# DDX60L Probable ATP-dependent RNA helicase DDX60-like in Homo sapiens

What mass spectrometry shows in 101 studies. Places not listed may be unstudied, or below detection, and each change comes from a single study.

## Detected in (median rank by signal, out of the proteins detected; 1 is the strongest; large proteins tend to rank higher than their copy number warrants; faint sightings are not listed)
- THP-1 macrophages (Homo sapiens with Vaccinia virus)  rank 320 of 7200 (1 study)
- liver spheroids  rank 1000 of 5900 (1 study)
- HPAC cells  rank 1200 of 6100 (1 study)
- SU.86.86 cells  rank 2100 of 7900 (1 study)
- THP-1 macrophages  rank 1700 of 4900 (5 studies, 340 to 2900)
- RCC4 cells  rank 1900 of 6300 (1 study)
- skeletal muscle fibers  rank 1400 of 3200 (1 study)
- THP-1 cells  rank 2200 of 5900 (7 studies, 1300 to 3400)
- Calu-3 cells (Homo sapiens with Severe acute respiratory syndrome coronavirus 2)  rank 2200 of 5700 (2 studies, 2100 to 2300)
- SW1990 cells  rank 2400 of 7000 (1 study)
- U937 cells  rank 2400 of 6800 (2 studies, 1100 to 3700)
- SCaBER cells  rank 2200 of 5400 (1 study)
- MCF7-TR cells  rank 1700 of 3100 (1 study)
- Panc 10.05 cells  rank 2400 of 5500 (1 study)
- AMO-1 cells  rank 2700 of 5300 (1 study)
- blood neutrophils  rank 2700 of 4700 (2 studies, 2100 to 3300)
- NCI-H660 cells  rank 3900 of 9500 (1 study)
- LS1034 cells  rank 3600 of 7900 (1 study)
- A549 cells (Homo sapiens with Influenza A virus)  rank 3900 of 8600 (3 studies, 2900 to 4500)
- HUVEC  rank 3400 of 6000 (1 study)
- umbilical vein endothelial cells  rank 3600 of 6500 (1 study)
- THP-1 cells (Homo sapiens with Semliki Forest virus)  rank 3100 of 4900 (1 study)
- mesenchymal stem cells  rank 3600 of 6300 (1 study)
- kidney tubular epithelial cells  rank 4400 of 9200 (1 study)
- SEM cells  rank 4100 of 8100 (1 study)
- A549 cells  rank 4200 of 7500 (5 studies, 950 to 5500)
- hTERT RPE-1 cells  rank 4200 of 7100 (1 study)
- head and neck squamous cell carcinoma tumor  rank 4800 of 9200 (1 study)
- KYSE-270 cells  rank 4600 of 8300 (1 study)
- Jurkat cells  rank 4400 of 7700 (1 study)
- SKOV3-IP1 cells  rank 4000 of 6300 (1 study)
- U1 cells (Homo sapiens with Human immunodeficiency virus 1)  rank 4100 of 6400 (1 study)
- N/TERT-1 keratinocytes  rank 4300 of 6900 (1 study)
- SK-MEL-28 cells  rank 5400 of 11000 (1 study)
- urothelial cells  rank 4600 of 7500 (1 study)
- MDA-MB-231 cells  rank 4700 of 7700 (7 studies, 3300 to 6700)
- adrenal gland  rank 4300 of 6300 (1 study)
- SaOS-2 cells  rank 4600 of 7000 (1 study)
- liver sinusoidal endothelial cells  rank 4600 of 6800 (1 study)
- urothelial cells (Homo sapiens with BK polyomavirus)  rank 4800 of 7500 (1 study)
- ovarian tumor  rank 5400 of 8900 (1 study)
- LS180 cells  rank 6000 of 11000 (1 study)
- U2OS cells  rank 5200 of 8200 (2 studies, 4100 to 6400)
- KBM-7 cells  rank 5000 of 7500 (1 study)
- pancreatic tumor  rank 5100 of 7600 (1 study)
- renal proximal tubular epithelial cells  rank 5200 of 7500 (1 study)
- renal proximal tubular epithelial cells (Homo sapiens with BK polyomavirus)  rank 5200 of 7500 (1 study)
- LNCaP cells  rank 6100 of 8800 (1 study)
- PC-3 cells  rank 6200 of 9000 (1 study)
- HCT116 cells  rank 6900 of 11000 (1 study)
- 1321N1 cells  rank 7600 of 11000 (1 study)

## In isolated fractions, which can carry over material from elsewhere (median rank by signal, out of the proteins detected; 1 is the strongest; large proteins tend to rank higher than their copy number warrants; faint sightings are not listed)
- RPE1 cells, chromatin  rank 940 of 4600 (1 study)
- metastatic melanoma tissue, extracellular vesicles  rank 1200 of 6000 (1 study)

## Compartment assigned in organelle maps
- nucleus  NCI-H1975 cells, NCI-H2009 cells, NCI-H727 cells

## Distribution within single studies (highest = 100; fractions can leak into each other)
- pleura cancer cell lines 100, pancreas cancer cell lines 61, upper aerodigestive tract cancer cell lines 42, thyroid cancer cells 28, down to soft tissue cancer cell lines 14
- HCC1937 cells 100, HCC70 cells 45, BT-549 cells 28, HCC1187 cells 27, down to SK-BR-3 cells 14
- SUM149PT cells 100, MDA-MB-157 cells 31, BT-20 cells 28, HCC1419 cells 17, down to HCC1143 cells 14
- MDA-MB-231 cells 100, HCC1937 cells 82, MDA-MB-468 cells 37, HCC1599 cells 31, down to SUM185PE cells 23
- NALM-16 cells 100, HPB-ALL cells 100, TALL-104 cells 95, MHH-CALL-3 cells 85, down to TANOUE cells 24
- SU.86.86 cells 100, KYSE-270 cells 19
- HUVEC 100, iPSC-derived endothelial cells 7
- U2OS cells 100, RPE1 cells 87, HCT116 cells 29, HEK293T cells 9
- HPAC cells 100, SW1990 cells 39, Panc 10.05 cells 35, PANC-1 cells 3, down to AsPC-1 cells 1

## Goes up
- influenza A virus infection (18 h) vs mock — human A549 cells — 1.6-fold (n=3)
- wild-type IFN-beta 1x vs mock — human A549 lung epithelial cells carrying an ISG15-promoter Renilla reporter (AIR cells) — 2.5-fold (n=3)
- wild-type IFN-beta 10x vs mock — human A549 lung epithelial cells carrying an ISG15-promoter Renilla reporter (AIR cells) — 6.9-fold (n=3)
- IFN-beta deltaS13 1x vs mock — human A549 lung epithelial cells carrying an ISG15-promoter Renilla reporter (AIR cells) — 5.8-fold (n=3)
- IFN-beta deltaS13 10x vs mock — human A549 lung epithelial cells carrying an ISG15-promoter Renilla reporter (AIR cells) — 10-fold (n=3)
- IFN-beta deltaS13 vs wild-type IFN-beta, both at 1x dose — human A549 lung epithelial cells carrying an ISG15-promoter Renilla reporter (AIR cells) — 2.3-fold (n=3)
- nsp15 H235A EndoU mutant vs wild-type SARS-CoV-2 (72 h) — human stem cell-derived lung alveolar type II epithelial cells — 2.2-fold (n=3)
- SARS-CoV-2 infection vs mock — primary human brain astrocytes cultured from healthy cortical tissue — 1.5-fold (n=3)
- EBV infection (2 days) vs uninfected — primary B cells isolated from human peripheral blood and cultured — 1.5-fold (n=3)
- EBV infection (4 days) vs uninfected — primary B cells isolated from human peripheral blood and cultured — 1.5-fold (n=3)
- EBV infection (7 days) vs uninfected — primary B cells isolated from human peripheral blood and cultured — 1.5-fold (n=3)
- SARS-CoV-2 infection (24 h) vs mock — human Calu-3 cells — 1.3-fold (n=3)
- ancestral SARS-CoV-2 (3 days) vs UV-inactivated ancestral virus — human Calu-3 lung adenocarcinoma cells — 2.6-fold (n=3)
- ancestral SARS-CoV-2 (3 days) vs not infected — human Calu-3 lung adenocarcinoma cells — 2.6-fold (n=3)
- alpha variant SARS-CoV-2 (3 days) vs not infected — human Calu-3 lung adenocarcinoma cells — 2.7-fold (n=3)
- ancestral SARS-CoV-2 (7 days) vs UV-inactivated ancestral virus — human Calu-3 lung adenocarcinoma cells — 2.2-fold (n=3); this study has 2 more such comparisons
- 100 U interferon-beta vs vehicle at time point 6 — primary human CD4 T cells — 2.7-fold (n=4)
- 1000 U interferon-beta vs vehicle at time point 6 — primary human CD4 T cells — 2.7-fold (n=4)
- 100 U interferon-beta vs vehicle at time point 7 — primary human CD4 T cells — 4.5-fold (n=4)
- 1000 U interferon-beta vs vehicle at time point 7 — primary human CD4 T cells — 4.8-fold (n=4)
- Sendai virus (6 h) vs uninfected — human fibroblast cells — 2-fold (n=2)
- Sendai virus (8 h) vs uninfected — human fibroblast cells — 3.5-fold (n=2)
- USP18 knockout vs wild type, both treated with IFN — human HAP1 cells — quantified only in KO + IFN (n=3)
- IFNα2a vs untreated, in USP18 knockout — human HAP1 cells — quantified only in KO + IFN (n=3)
- 50 µM mitragynine (24 h) vs DMSO vehicle — human HT-29 colorectal adenocarcinoma cells — 1.8-fold (n=5)
- lesional vs non-lesional skin of psoriasis patients — laser-microdissected inner epidermis (excluding stratum corneum) of human skin biopsies — 3.2-fold (n=8)
- lesional psoriasis skin vs healthy control skin — laser-microdissected inner epidermis (excluding stratum corneum) of human skin biopsies — 2.7-fold (n=8)
- day 60 vs day 5 of maturation, wild type — human iPSC-derived cardiomyocytes — quantified only in WT day 60 flat (n=3)
- day 60 vs day 5 of maturation, cTnC D65A mutant — human iPSC-derived cardiomyocytes — quantified only in D65A day 60 flat (n=3)
- day 17 of differentiation vs day 0 — human induced pluripotent stem cells differentiated into keratinocytes in culture — 5.7-fold (n=5)
- passage 0 vs day 17 of differentiation — human induced pluripotent stem cells differentiated into keratinocytes in culture — 2.8-fold (n=5)
- M1 polarization (LPS + IFN-gamma) vs M2 polarization (IL-4 + IL-13) — in vitro polarized macrophages derived from blood monocytes of healthy donors — 7.2-fold (n=3)
- IFN-γ (24 h) vs no IFN-γ, both with negative control siRNA — human NCI-H1944 lung adenocarcinoma cells — 1.3-fold (n=3)
- IFN-γ (48 h) vs no IFN-γ, both with negative control siRNA — human NCI-H1944 lung adenocarcinoma cells — 1.4-fold (n=3)
- IFN-γ (24 h) vs no IFN-γ, both with PTP4A1 siRNA — human NCI-H1944 lung adenocarcinoma cells — 1.5-fold (n=3)
- IFN-γ (48 h) vs no IFN-γ, both with PTP4A1 siRNA — human NCI-H1944 lung adenocarcinoma cells — 1.6-fold (n=3)
- radioresistant OE33R vs parental radiosensitive OE33P — human OE33 oesophageal adenocarcinoma cells — 1.6-fold (n=4)
- 500 nM brequinar (7 days) vs DMSO — human PaTu-8902 pancreatic cancer cells — 1.9-fold (n=3)
- 5 uM brequinar (7 days) vs DMSO — human PaTu-8902 pancreatic cancer cells — 1.4-fold (n=3)
- 10 µM TBBPA vs DMSO (8 days) — in vitro differentiated human SGBS adipocytes — 2.2-fold (n=4)
- 10 µM TCBPA vs DMSO (8 days) — in vitro differentiated human SGBS adipocytes — 2.4-fold (n=4)
- 500 nM decitabine vs untreated — human SKOV3-IP1 ovarian cancer cells — 3.6-fold (n=3)
- IFNγ priming vs no priming, both infected with EPEC-0 for 2 h — human SNU-C5 colorectal cancer cells — 2.2-fold (n=2)
- IFNγ priming vs no priming, both infected with EPEC-1 for 2 h — human SNU-C5 colorectal cancer cells — 2.1-fold (n=2)
- Semliki Forest virus infection vs mock — human THP-1 cells — 1.9-fold (n=4)
- interferon alpha (10 ng/mL, 16 h) vs untreated — human THP-1 monocytic cells — 1.8-fold (n=3)
- 40 nM bis-HTE-dd-cGAMP for 18 h vs untreated — human THP-1 monocytic cells — 2.3-fold (n=4)
- MVA infection (12 h) vs mock-infected (12 h) — PMA-differentiated human THP-1 macrophages — 1.4-fold (n=2)
- MVA infection with cytosine arabinoside (12 h) vs mock-infected (12 h) — PMA-differentiated human THP-1 macrophages — 1.3-fold (n=2)
- heat-inactivated MVA (12 h) vs mock-infected (12 h) — PMA-differentiated human THP-1 macrophages — 1.8-fold (n=2)
- tRNALeu(TAA) transfection vs no tRNA, both with 100 nM camptothecin — human TOV-112D ovarian cancer cells treated with transfection reagent — 3.8-fold (n=3)

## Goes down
- osteogenic induction for 14 days vs growth medium (day 0), mock control cells — human ASC/TERT1 adipose-derived mesenchymal stem cells carrying an empty vector — 1.6-fold (n=3)
- gefitinib-resistant HCC827/GR vs parental HCC827 — human HCC827 lung adenocarcinoma cells — 18-fold (n=3)
- long-term estrogen-deprived (LTED) vs parental, both serum-starved and unstimulated — human MCF7 breast cancer cells — quantified only in parental 0 min (n=3)
- long-term estrogen-deprived (LTED) cells in their own estrogen-free medium vs parental cells in normal medium — human MCF7 breast cancer cells — quantified only in parental (n=3)
- JNJ-64619178 plus indisulam (96 h) vs DMSO — human PSN1 pancreatic cancer cells — 1.6-fold (n=8)
- differentiation for 10 days vs undifferentiated, wild type — human SH-SY5Y neuroblastoma cells — 1.6-fold (n=3)
- TBXT-inhibiting DARPin D4 vs control DARPin E3_5, both with non-targeting sgRNA — human UM-Chor1 chordoma cells expressing Cas9 — quantified only in control (n=3)

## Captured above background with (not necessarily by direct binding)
- AMANZI G RNA pull-down vs sense control RNA pull-down — RNA pull-downs from nuclear extract of human cultured cells — 2.1-fold (n=3)
- SpCas9-Flag pull-down vs negative control pull-down — anti-FLAG pull-downs from human DU145 cells — quantified only in SpCas9-Flag (n=3)
- MX2-TurboID fusion vs TurboID released from MX2 (T2A control), both infected with HSV-1 — streptavidin pull-downs of biotinylated proteins from human U87-MG cells expressing doxycycline-induced MX2 constructs with TurboID — quantified only in MX2 HSV-1 (n=4)

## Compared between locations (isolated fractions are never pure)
- nucleus vs cytosol, resting cells — Homo sapiens CD4+ T cells — 2-fold lower (n=3)
- membrane/organelle fraction vs cytosol, resting cells — Homo sapiens CD4+ T cells — 2.2-fold lower (n=3)